Title: BT_4337 (Beta-hexosaminidase) in Bacteroides thetaiotaomicron

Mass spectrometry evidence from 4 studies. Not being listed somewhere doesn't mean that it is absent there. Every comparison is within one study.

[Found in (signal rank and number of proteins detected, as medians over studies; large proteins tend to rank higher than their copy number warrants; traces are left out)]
- cultured cells: #1000 of 1800 (2 studies, 920 to 1100)

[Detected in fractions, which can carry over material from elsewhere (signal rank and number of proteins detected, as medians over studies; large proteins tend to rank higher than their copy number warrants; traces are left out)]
- cultured cells, membranes: #780 of 3200 (1 study)

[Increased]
- Bacteroides thetaiotaomicron VPI-5482 cultures in minimal medium | egg-white protein vs glucose as sole carbon source | 6.5-fold (n=3)
- Bacteroides thetaiotaomicron VPI-5482 cultures in minimal medium | mucin vs glucose as sole carbon source | 8.4-fold (n=3)
- Bacteroides thetaiotaomicron VPI-5482 cultures in minimal medium | soy protein vs glucose as sole carbon source | 3-fold (n=3)
- Bacteroides thetaiotaomicron VPI-5482 cultures in minimal medium | egg-white protein vs yeast protein as sole carbon source | 3.2-fold (n=4)
- whole cells of Bacteroides thetaiotaomicron VPI-5482 | rokA (glucokinase) deletion vs wild type | 1.6-fold (n=5)
- whole cells of Bacteroides thetaiotaomicron VPI-5482 | rokA deletion in ppGpp0 background vs ppGpp0 alone | 1.7-fold (n=6)